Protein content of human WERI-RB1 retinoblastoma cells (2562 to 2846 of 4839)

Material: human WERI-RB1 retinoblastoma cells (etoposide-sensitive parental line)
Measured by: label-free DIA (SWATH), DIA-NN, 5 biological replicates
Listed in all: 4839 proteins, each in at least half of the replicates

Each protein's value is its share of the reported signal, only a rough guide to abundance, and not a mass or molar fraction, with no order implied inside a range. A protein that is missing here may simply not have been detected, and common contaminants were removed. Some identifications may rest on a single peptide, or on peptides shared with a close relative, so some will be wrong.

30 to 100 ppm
AAAS (Aladin)
AATF (Protein AATF)
ABRACL (Costars family protein ABRACL)
ABT1 (Activator of basal transcription 1)
ACADS (Short-chain specific acyl-CoA dehydrogenase, mitochondrial)
ACP2 (Lysosomal acid phosphatase)
ADAM10 (Disintegrin and metalloproteinase domain-containing protein 10)
ADPRS (ADP-ribosylhydrolase ARH3)
ADSL (Adenylosuccinate lyase)
AHCYL2/AHCYL1 (Adenosylhomocysteinase 3)
ALDH6A1 (Methylmalonate-semialdehyde/malonate-semialdehyde dehydrogenase [acylating], mitochondrial)
ALKBH5 (RNA demethylase ALKBH5)
ANK2 (Ankyrin-2)
AP1G1 (AP-1 complex subunit gamma-1)
AP1M1 (AP-1 complex subunit mu-1)
AP2A2 (AP-2 complex subunit alpha-2)
AP2S1 (AP-2 complex subunit sigma)
ARF6 (ADP-ribosylation factor 6)
ARFGAP2 (ADP-ribosylation factor GTPase-activating protein 2)
ARID3B (AT-rich interactive domain-containing protein 3B)
ARL6IP5 (PRA1 family protein 3)
ATP6AP1 (V-type proton ATPase subunit S1)
ATXN7L3B (Ataxin-7-like protein 3B)
B3GAT3 (Galactosylgalactosylxylosylprotein 3-beta-glucuronosyltransferase 3)
BAIAP2L1 (BAR/IMD domain-containing adapter protein 2-like 1)
BAZ1A (Bromodomain adjacent to zinc finger domain protein 1A)
BCKDHB (2-oxoisovalerate dehydrogenase subunit beta, mitochondrial)
BCL10 (B-cell lymphoma/leukemia 10)
BCL2L1 (Bcl-2-like protein 1)
BOP1 (Ribosome biogenesis protein BOP1)
BORCS5 (BLOC-1-related complex subunit 5)
BUD13 (BUD13 homolog)
C19orf25 (UPF0449 protein C19orf25)
C2orf49 (Ashwin)
CAB39 (Calcium-binding protein 39)
CCDC137 (Coiled-coil domain-containing protein 137)
CCDC88C (Protein Daple)
CCDC97 (Coiled-coil domain-containing protein 97)
CD2AP (CD2-associated protein)
CDK2 (Cyclin-dependent kinase 2)
CEBPB (CCAAT/enhancer-binding protein beta)
CEP97 (Centrosomal protein of 97 kDa)
CHCHD1 (Small ribosomal subunit protein mS37)
CHD7 (Chromodomain-helicase-DNA-binding protein 7)
CHID1 (Chitinase domain-containing protein 1)
CHMP6 (Charged multivesicular body protein 6)
CLIC5/CLIC6 (Chloride intracellular channel protein 5)
CMSS1 (Protein CMSS1)
CMTR1 (Cap-specific mRNA (nucleoside-2'-O-)-methyltransferase 1)
CNOT7 (CCR4-NOT transcription complex subunit 7)
COASY (Bifunctional coenzyme A synthase)
CORO1B (Coronin-1B)
CORO2A (Coronin-2A)
COX19 (Cytochrome c oxidase assembly protein COX19)
CREBBP/EP300 (CREB-binding protein)
CRNKL1 (Crooked neck-like protein 1)
CTNNBIP1 (Beta-catenin-interacting protein 1)
CTR9 (RNA polymerase-associated protein CTR9 homolog)
CTSA (Lysosomal protective protein)
CTSC (Dipeptidyl peptidase 1)
CTTNBP2NL (CTTNBP2 N-terminal-like protein)
CUL4A (Cullin-4A)
CWC22 (Pre-mRNA-splicing factor CWC22 homolog)
CWC27 (Spliceosome-associated protein CWC27 homolog)
DARS2 (Aspartate--tRNA ligase, mitochondrial)
DBR1 (Lariat debranching enzyme)
DDRGK1 (DDRGK domain-containing protein 1)
DDX24 (ATP-dependent RNA helicase DDX24)
DIDO1 (Death-inducer obliterator 1)
DLG1 (Disks large homolog 1)
DLG3 (Disks large homolog 3)
DNAJC17 (DnaJ homolog subfamily C member 17)
DNAJC2 (DnaJ homolog subfamily C member 2)
DNMT3A (DNA (cytosine-5)-methyltransferase 3A)
DOCK6/DOCK7 (Dedicator of cytokinesis protein 6)
EDC3 (Enhancer of mRNA-decapping protein 3)
EEF2K (Eukaryotic elongation factor 2 kinase)
EIF2B3 (Translation initiation factor eIF2B subunit gamma)
EIF2B5 (Translation initiation factor eIF2B subunit epsilon)
EIPR1 (EARP and GARP complex-interacting protein 1)
ELAC2 (Zinc phosphodiesterase ELAC protein 2)
ELMOD2 (ELMO domain-containing protein 2)
EML1 (Echinoderm microtubule-associated protein-like 1)
EPS15 (Epidermal growth factor receptor substrate 15)
ERC1 (ELKS/Rab6-interacting/CAST family member 1)
ERI1 (3'-5' exoribonuclease 1)
ERI3 (ERI1 exoribonuclease 3)
ERLIN1 (Erlin-1)
EXOC3 (Exocyst complex component 3)
EXOC7 (Exocyst complex component 7)
EXOSC1 (Exosome complex component CSL4)
EXOSC3 (Exosome complex component RRP40)
EXOSC5 (Exosome complex component RRP46)
FDX2 (Ferredoxin-2, mitochondrial)
FIS1 (Mitochondrial fission 1 protein)
FKBP9 (Peptidyl-prolyl cis-trans isomerase FKBP9)
FNTA (Protein farnesyltransferase/geranylgeranyltransferase type-1 subunit alpha)
FOXK2 (Forkhead box protein K2)
FUNDC2 (FUN14 domain-containing protein 2)
GATC (Glutamyl-tRNA(Gln) amidotransferase subunit C, mitochondrial)
GLS (Glutaminase kidney isoform, mitochondrial)
GSK3B (Glycogen synthase kinase-3 beta)
GTF3C5 (General transcription factor 3C polypeptide 5)
GTPBP4 (GTP-binding protein 4)
GUSB (Beta-glucuronidase)
HARS2 (Histidine--tRNA ligase, mitochondrial)
HEATR1 (HEAT repeat-containing protein 1)
HEATR3 (HEAT repeat-containing protein 3)
HGH1 (Protein HGH1 homolog)
HLA-H/HLA-A (Putative HLA class I histocompatibility antigen, alpha chain H)
HSD17B8 ((3R)-3-hydroxyacyl-CoA dehydrogenase)
IDH3B (Isocitrate dehydrogenase [NAD] subunit beta, mitochondrial)
IGF2R (Cation-independent mannose-6-phosphate receptor)
IKBKG (NF-kappa-B essential modulator)
ILKAP (Integrin-linked kinase-associated serine/threonine phosphatase 2C)
IRF2BPL (Probable E3 ubiquitin-protein ligase IRF2BPL)
KLC4 (Kinesin light chain 4)
KMT2A (Histone-lysine N-methyltransferase 2A)
KNOP1 (Lysine-rich nucleolar protein 1)
LGALSL (Galectin-related protein)
LGMN (Legumain)
LLGL1 (Lethal(2) giant larvae protein homolog 1)
LMCD1 (LIM and cysteine-rich domains protein 1)
LRBA (Lipopolysaccharide-responsive and beige-like anchor protein)
LYAR (Cell growth-regulating nucleolar protein)
LZTS1 (Leucine zipper putative tumor suppressor 1)
MAB21L1/MAB21L2 (Putative nucleotidyltransferase MAB21L1)
MAD1L1 (Mitotic spindle assembly checkpoint protein MAD1)
MCCC2 (Methylcrotonoyl-CoA carboxylase beta chain, mitochondrial)
MED15 (Mediator of RNA polymerase II transcription subunit 15)
MED21 (Mediator of RNA polymerase II transcription subunit 21)
METTL3 (N(6)-adenosine-methyltransferase catalytic subunit METTL3)
MEX3A (RNA-binding protein MEX3A)
MND1 (Meiotic nuclear division protein 1 homolog)
MPHOSPH6 (M-phase phosphoprotein 6)
MPI (Mannose-6-phosphate isomerase)
MRFAP1 (MORF4 family-associated protein 1)
MRPL13 (Large ribosomal subunit protein uL13m)
MRPL44 (Large ribosomal subunit protein mL44)
MRPL9 (Large ribosomal subunit protein bL9m)
MRPS18A (Large ribosomal subunit protein mL66)
MRPS18B (Small ribosomal subunit protein mS40)
MRPS2 (Small ribosomal subunit protein uS2m)
MRPS25 (Small ribosomal subunit protein mS25)
MVK (Mevalonate kinase)
MZT2B/MZT2A (Mitotic-spindle organizing protein 2B)
NAGA (Alpha-N-acetylgalactosaminidase)
NCLN (BOS complex subunit NCLN)
NCOR2 (Nuclear receptor corepressor 2)
NDC80 (Kinetochore protein NDC80 homolog)
NEFL (Neurofilament light polypeptide)
NELFCD (Negative elongation factor C/D)
NFYA (Nuclear transcription factor Y subunit alpha)
NOB1 (RNA-binding protein NOB1)
NOP53 (Ribosome biogenesis protein NOP53)
NPC1 (NPC intracellular cholesterol transporter 1)
NR2F6 (Nuclear receptor subfamily 2 group F member 6)
NUDCD1 (NudC domain-containing protein 1)
NUMB (Protein numb homolog)
NUP133 (Nuclear pore complex protein Nup133)
ORC2 (Origin recognition complex subunit 2)
OSBP (Oxysterol-binding protein 1)
OSGEP (tRNA N6-adenosine threonylcarbamoyltransferase)
P4HA2 (Prolyl 4-hydroxylase subunit alpha-2)
PAM16 (Mitochondrial import inner membrane translocase subunit TIM16)
PBX2 (Pre-B-cell leukemia transcription factor 2)
PCID2 (PCI domain-containing protein 2)
PDCD11 (Protein RRP5 homolog)
PDE6D (Retinal rod rhodopsin-sensitive cGMP 3',5'-cyclic phosphodiesterase subunit delta)
PEPD (Xaa-Pro dipeptidase)
PHF6 (PHD finger protein 6)
PHYHIPL (Phytanoyl-CoA hydroxylase-interacting protein-like)
PIH1D1 (PIH1 domain-containing protein 1)
PKN2 (Serine/threonine-protein kinase N2)
PLAA (Phospholipase A-2-activating protein)
PLIN2 (Perilipin-2)
PNISR (Arginine/serine-rich protein PNISR)
PNO1 (RNA-binding protein PNO1)
POFUT1 (GDP-fucose protein O-fucosyltransferase 1)
POLB (DNA polymerase beta)
POLD3 (DNA polymerase delta subunit 3)
POLDIP2 (Polymerase delta-interacting protein 2)
POLR3K (DNA-directed RNA polymerase III subunit RPC10)
PPHLN1 (Periphilin-1)
PPIF (Peptidyl-prolyl cis-trans isomerase F, mitochondrial)
PPM1H (Protein phosphatase 1H)
PPP1R12B (Protein phosphatase 1 regulatory subunit 12B)
PPP2R1B (Serine/threonine-protein phosphatase 2A 65 kDa regulatory subunit A beta isoform)
PRC1 (Protein regulator of cytokinesis 1)
PRRC1 (Protein PRRC1)
PRRC2B (Protein PRRC2B)
PSMG2 (Proteasome assembly chaperone 2)
PTP4A1/PTP4A2 (Protein tyrosine phosphatase type IVA 1)
PTPN1 (Tyrosine-protein phosphatase non-receptor type 1)
PUS7 (Pseudouridylate synthase 7 homolog)
PWP2 (Periodic tryptophan protein 2 homolog)
PYCR2 (Pyrroline-5-carboxylate reductase 2)
QDPR (Dihydropteridine reductase)
RAB5A (Ras-related protein Rab-5A)
RAB9A/RAB9B (Ras-related protein Rab-9A)
RABGAP1 (Rab GTPase-activating protein 1)
RAX (Retinal homeobox protein Rx)
RBM33 (RNA-binding protein 33)
RBM5 (RNA-binding protein 5)
RBM6 (RNA-binding protein 6)
RERE (Arginine-glutamic acid dipeptide repeats protein)
REXO2 (Oligoribonuclease, mitochondrial)
RIOX2 (Ribosomal oxygenase 2)
RNF214 (RING finger protein 214)
RPL7L1 (Ribosomal protein uL30-like)
RRM2B/RRM2 (Ribonucleoside-diphosphate reductase subunit M2 B)
SAMHD1 (Deoxynucleoside triphosphate triphosphohydrolase SAMHD1)
SEC11A (Signal peptidase complex catalytic subunit SEC11A)
SEC62 (Translocation protein SEC62)
SEH1L (Nucleoporin SEH1)
SELENOF (Selenoprotein F)
SENP3 (Sentrin-specific protease 3)
SGTB (Small glutamine-rich tetratricopeptide repeat-containing protein beta)
SIX3 (Homeobox protein SIX3)
SLC2A1 (Solute carrier family 2, facilitated glucose transporter member 1)
SLC35A4 (SLC35A4 upstream open reading frame protein)
SLC38A3 (Sodium-coupled neutral amino acid transporter 3)
SLC7A6OS (Probable RNA polymerase II nuclear localization protein SLC7A6OS)
SLX9 (Ribosome biogenesis protein SLX9 homolog)
SMAD5/SMAD1 (Mothers against decapentaplegic homolog 5)
SNX30 (Sorting nexin-30)
SPINDOC (Spindlin interactor and repressor of chromatin-binding protein)
SPN (Leukosialin)
SPTBN2 (Spectrin beta chain, non-erythrocytic 2)
SRGAP1/SRGAP2 (SLIT-ROBO Rho GTPase-activating protein 1)
SRPK2 (SRSF protein kinase 2)
SRPRA (Signal recognition particle receptor subunit alpha)
SSBP3 (Single-stranded DNA-binding protein 3)
SSU72 (RNA polymerase II subunit A C-terminal domain phosphatase SSU72)
STAM2/STAM (Signal transducing adapter molecule 2)
STAMBP (STAM-binding protein)
SUGP1 (SURP and G-patch domain-containing protein 1)
SUN2 (SUN domain-containing protein 2)
SYMPK (Symplekin)
SYNGR1 (Synaptogyrin-1)
SYNJ2BP (Synaptojanin-2-binding protein)
SZRD1 (SUZ RNA-binding domain-containing)
TACC2 (Transforming acidic coiled-coil-containing protein 2)
TAF9B/TAF9 (Transcription initiation factor TFIID subunit 9B)
TBC1D24 (TBC1 domain family member 24)
TBL3 (Transducin beta-like protein 3)
TCEAL2/TCEAL4 (Transcription elongation factor A protein-like 2)
THOC5 (THO complex subunit 5)
TIPRL (TIP41-like protein)
TJP1 (Tight junction protein 1)
TLE1/TLE4 (Transducin-like enhancer protein 1)
TMED2 (Transmembrane emp24 domain-containing protein 2)
TMED7 (Transmembrane emp24 domain-containing protein 7)
TMEM205 (Transmembrane protein 205)
TMSB10 (Thymosin beta-10)
TNFAIP8 (Tumor necrosis factor alpha-induced protein 8)
TNKS1BP1 (182 kDa tankyrase-1-binding protein)
TOMM34 (Mitochondrial import receptor subunit TOM34)
TP53I3 (Quinone oxidoreductase PIG3)
TPMT (Thiopurine S-methyltransferase)
TPRKB (EKC/KEOPS complex subunit TPRKB)
TSC22D4/TSC22D1/TSC22D3/… (TSC22 domain family protein 4)
TWF1 (Twinfilin-1)
UAP1/UAP1L1 (UDP-N-acetylhexosamine pyrophosphorylase)
UBA5 (Ubiquitin-like modifier-activating enzyme 5)
UBAC1 (Ubiquitin-associated domain-containing protein 1)
UBE2H (Ubiquitin-conjugating enzyme E2 H)
UBE3A (Ubiquitin-protein ligase E3A)
UCK2 (Uridine-cytidine kinase 2)
UGGT2/UGGT1 (UDP-glucose:glycoprotein glucosyltransferase 2)
UROD (Uroporphyrinogen decarboxylase)
USP10 (Ubiquitin carboxyl-terminal hydrolase 10)
VAMP7 (Vesicle-associated membrane protein 7)
VPS25 (Vacuolar protein-sorting-associated protein 25)
WIPF2 (WAS/WASL-interacting protein family member 2)
WRNIP1 (ATPase WRNIP1)
WTAP (Pre-mRNA-splicing regulator WTAP)
XPC (DNA repair protein complementing XP-C cells)
YKT6 (Synaptobrevin homolog YKT6)
YTHDC1 (YTH domain-containing protein 1)
ZC3H18 (Zinc finger CCCH domain-containing protein 18)
ZFAND6 (AN1-type zinc finger protein 6)
ZFYVE19 (Abscission/NoCut checkpoint regulator)
ZMYM3 (Zinc finger MYM-type protein 3)
ZNF787 (Zinc finger protein 787)